## Arsenite resistance protein Ars2 (NCU02800), Neurospora crassa [Q7SEL2]

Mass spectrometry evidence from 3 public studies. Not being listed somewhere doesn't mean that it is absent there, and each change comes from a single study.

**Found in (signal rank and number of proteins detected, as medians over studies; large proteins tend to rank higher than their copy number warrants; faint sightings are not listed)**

- mycelium | no. 820 of 3600 (1 study)
- conidia | no. 1100 of 3600 (1 study)
- cultured cells | no. 1600 of 3200 (2 studies, 1400 to 1900)